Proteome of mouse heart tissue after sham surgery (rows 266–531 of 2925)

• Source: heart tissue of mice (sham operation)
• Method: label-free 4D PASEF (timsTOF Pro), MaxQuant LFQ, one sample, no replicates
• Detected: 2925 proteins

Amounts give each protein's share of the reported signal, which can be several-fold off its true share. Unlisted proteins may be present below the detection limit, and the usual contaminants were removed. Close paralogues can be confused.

| rank | gene | share (ppm) |
| --- | --- | --- |
| 266 | Macf1 | 610 |
| 267 | Oxsr1 | 610 |
| 268 | Higd1a | 600 |
| 269 | Mtnd1 | 600 |
| 270 | Mtatp6 | 600 |
| 271 | Mtnd5 | 600 |
| 272 | Park7 | 590 |
| 273 | Nppa | 580 |
| 274 | Cfl1 | 580 |
| 275 | Eef1g | 580 |
| 276 | Ttr | 570 |
| 277 | Pdlim5 | 570 |
| 278 | Ctsd | 570 |
| 279 | Ywhag | 560 |
| 280 | Micos13 | 560 |
| 281 | Mtx2 | 560 |
| 282 | Smyd1 | 560 |
| 283 | Hint2 | 550 |
| 284 | Rplp2 | 550 |
| 285 | Dbt | 550 |
| 286 | Slc25a13 | 540 |
| 287 | Tpt1 | 540 |
| 288 | Vcl | 540 |
| 289 | Txn | 530 |
| 290 | Hnrnpa2b1 | 520 |
| 291 | Kgd4 | 520 |
| 292 | Aqp1 | 520 |
| 293 | Fam162a | 510 |
| 294 | Rpsa | 500 |
| 295 | Gja1 | 490 |
| 296 | Plin4 | 490 |
| 297 | Cavin4 | 490 |
| 298 | Cstf2t/Cstf2 | 490 |
| 299 | Hibch | 490 |
| 300 | Rab6a/Rab6b | 490 |
| 301 | Ryr2 | 480 |
| 302 | Uba1 | 470 |
| 303 | Eci2 | 470 |
| 304 | Bcl2l13 | 470 |
| 305 | Jup | 470 |
| 306 | Atad1 | 470 |
| 307 | Pccb | 460 |
| 308 | Eif4a1 | 460 |
| 309 | Tomm22 | 460 |
| 310 | Bsg | 460 |
| 311 | Hibadh | 450 |
| 312 | Glud1 | 450 |
| 313 | Eif5a | 450 |
| 314 | Vwa8 | 450 |
| 315 | Ahsg | 440 |
| 316 | Ugp2 | 440 |
| 317 | Slc4a1 | 440 |
| 318 | Anxa2 | 440 |
| 319 | Ywhaz | 430 |
| 320 | Selenbp1/Selenbp2 | 430 |
| 321 | Esd | 420 |
| 322 | Fkbp1a | 420 |
| 323 | Akr1b8 | 420 |
| 324 | Isoc2a | 410 |
| 325 | Ddt | 410 |
| 326 | Calr | 410 |
| 327 | Gdi2 | 410 |
| 328 | Myl7 | 410 |
| 329 | Mtap | 410 |
| 330 | Eef2 | 400 |
| 331 | Bcat2 | 400 |
| 332 | Myh3 | 400 |
| 333 | Psmd1 | 400 |
| 334 | Gstk1 | 400 |
| 335 | Rtn2 | 400 |
| 336 | Ctnna1 | 390 |
| 337 | Coq8a | 390 |
| 338 | Tpm3 | 390 |
| 339 | Serpina1b | 390 |
| 340 | Anxa5 | 380 |
| 341 | Tmem14c | 380 |
| 342 | Pcca | 380 |
| 343 | Mtfp1 | 380 |
| 344 | Suclg2 | 380 |
| 345 | Hsdl2 | 380 |
| 346 | Pgam1 | 380 |
| 347 | Obscn | 380 |
| 348 | Pcmt1 | 380 |
| 349 | Gsto1 | 370 |
| 350 | Naca | 370 |
| 351 | Rps7 | 370 |
| 352 | Rnh1 | 370 |
| 353 | Canx | 370 |
| 354 | Exoc6 | 370 |
| 355 | Spr | 370 |
| 356 | Cav3 | 370 |
| 357 | Acyp2 | 360 |
| 358 | Cavin2 | 360 |
| 359 | Slc28a2 | 360 |
| 360 | Pzp | 360 |
| 361 | Tubb5 | 360 |
| 362 | Acadsb | 360 |
| 363 | Rsu1 | 360 |
| 364 | Slc16a1 | 350 |
| 365 | Gbp5 | 350 |
| 366 | Ppp2r1a | 350 |
| 367 | Hsd17b8 | 350 |
| 368 | Ak2 | 340 |
| 369 | Hint1 | 340 |
| 370 | Rab1a | 340 |
| 371 | Clybl | 340 |
| 372 | Maob | 340 |
| 373 | Ehd1 | 340 |
| 374 | Hnrnpul1 | 340 |
| 375 | Rpl31 | 340 |
| 376 | Ube2n | 340 |
| 377 | Lrba | 340 |
| 378 | Ehd2 | 340 |
| 379 | Naxe | 330 |
| 380 | Mt-Cyb | 330 |
| 381 | Ces1d | 330 |
| 382 | Aldh4a1 | 330 |
| 383 | Ociad1 | 330 |
| 384 | Adprhl1 | 320 |
| 385 | Auh | 320 |
| 386 | Hnrnpu | 320 |
| 387 | Arhgef1 | 320 |
| 388 | Iars2 | 320 |
| 389 | Rmdn1 | 320 |
| 390 | Gnai2 | 320 |
| 391 | Samhd1 | 320 |
| 392 | Hspg2 | 320 |
| 393 | Oat | 320 |
| 394 | Plin3 | 320 |
| 395 | Mcee | 320 |
| 396 | Lrpprc | 320 |
| 397 | Ftl1 | 320 |
| 398 | Grpel1 | 320 |
| 399 | Dstn | 320 |
| 400 | Slc25a42 | 310 |
| 401 | Plec | 310 |
| 402 | Myoz2 | 310 |
| 403 | Msn | 310 |
| 404 | Nceh1 | 310 |
| 405 | Itga6 | 310 |
| 406 | Scp2 | 310 |
| 407 | Serpinb1a | 310 |
| 408 | Txn2 | 310 |
| 409 | Bckdha | 300 |
| 410 | Hk2 | 300 |
| 411 | Apool | 300 |
| 412 | Hdac10 | 300 |
| 413 | Itgb1 | 300 |
| 414 | Cbr1 | 300 |
| 415 | Tln1 | 300 |
| 416 | Mpi | 300 |
| 417 | Nutf2 | 300 |
| 418 | Cdh13 | 300 |
| 419 | Acad8 | 290 |
| 420 | Wdr1 | 290 |
| 421 | Rps13 | 290 |
| 422 | Eef1a1 | 290 |
| 423 | Rab1b | 290 |
| 424 | Letm1 | 290 |
| 425 | Vapb | 280 |
| 426 | Nebl | 280 |
| 427 | Blvrb | 280 |
| 428 | Hnrnpk | 280 |
| 429 | Vapa | 280 |
| 430 | Ppa2 | 280 |
| 431 | Fis1 | 280 |
| 432 | Mug1 | 270 |
| 433 | Ppp2ca/Ppp2cb | 270 |
| 434 | Rps16 | 270 |
| 435 | Timm13 | 270 |
| 436 | Lamb1 | 270 |
| 437 | Rps5 | 270 |
| 438 | Nid1 | 270 |
| 439 | Ak3 | 270 |
| 440 | Lama2 | 270 |
| 441 | Rpl23 | 270 |
| 442 | Akr7a2 | 270 |
| 443 | Coq3 | 270 |
| 444 | Eef1d | 270 |
| 445 | Nampt | 270 |
| 446 | Acaa1a/Acaa1b | 270 |
| 447 | P4hb | 270 |
| 448 | Tomm40 | 260 |
| 449 | Cat | 260 |
| 450 | Mccc1 | 260 |
| 451 | Rps18 | 260 |
| 452 | Mrpl12 | 260 |
| 453 | Qdpr | 260 |
| 454 | Mrm1 | 260 |
| 455 | Cbr4 | 260 |
| 456 | Lamc1 | 260 |
| 457 | Tuba1a | 260 |
| 458 | Acad9 | 260 |
| 459 | Rps12 | 260 |
| 460 | Tmem30a | 260 |
| 461 | Glo1 | 260 |
| 462 | Opa1 | 260 |
| 463 | Ca1 | 260 |
| 464 | Phpt1 | 250 |
| 465 | Cds2 | 250 |
| 466 | Adhfe1 | 250 |
| 467 | Acad10 | 250 |
| 468 | Timm8a1 | 250 |
| 469 | Rpl8 | 250 |
| 470 | Mfap4 | 250 |
| 471 | Adh5 | 250 |
| 472 | Tmem38a | 250 |
| 473 | Ppp1cb | 250 |
| 474 | Lpl | 250 |
| 475 | Sorbs1 | 250 |
| 476 | Cd81 | 250 |
| 477 | Hhatl | 250 |
| 478 | Hspb2 | 250 |
| 479 | Nt5c | 250 |
| 480 | Rpl18 | 250 |
| 481 | Bag3 | 250 |
| 482 | Ehd4 | 250 |
| 483 | Dag1 | 250 |
| 484 | Rpl17 | 240 |
| 485 | Actbl2 | 240 |
| 486 | Hk1 | 240 |
| 487 | Hnrnpa3 | 240 |
| 488 | Stip1 | 240 |
| 489 | Hnrnpa1 | 240 |
| 490 | Ank1 | 240 |
| 491 | Rpl30 | 240 |
| 492 | Sptbn1 | 240 |
| 493 | Lonp1 | 240 |
| 494 | Gnb1 | 240 |
| 495 | Cacnb2 | 240 |
| 496 | Rpl12 | 240 |
| 497 | Rab7a | 240 |
| 498 | Rhoa | 240 |
| 499 | Mccc2 | 240 |
| 500 | Art3 | 240 |
| 501 | Ptgr2 | 240 |
| 502 | Hnrnpab | 240 |
| 503 | Rps15 | 240 |
| 504 | C3 | 240 |
| 505 | Ckb | 240 |
| 506 | Cyb5b | 230 |
| 507 | Tagln | 230 |
| 508 | Cct5 | 230 |
| 509 | Dhrs4 | 230 |
| 510 | Rps8 | 230 |
| 511 | Ptges2 | 230 |
| 512 | Cltc | 230 |
| 513 | Clic4 | 230 |
| 514 | Actr3 | 230 |
| 515 | Trap1 | 230 |
| 516 | Rps17 | 230 |
| 517 | Nol3 | 230 |
| 518 | Actn4 | 230 |
| 519 | Gsta4 | 230 |
| 520 | Hsp90aa1 | 230 |
| 521 | Rplp0 | 220 |
| 522 | Fkbp3 | 220 |
| 523 | Pdia3 | 220 |
| 524 | Rps4x | 220 |
| 525 | Ube2d2/Ube2d3 | 220 |
| 526 | Rpl4 | 220 |
| 527 | Hspa4 | 220 |
| 528 | Ndufaf3 | 220 |
| 529 | Rpl32 | 220 |
| 530 | Lmna | 220 |
| 531 | Hnrnph1 | 220 |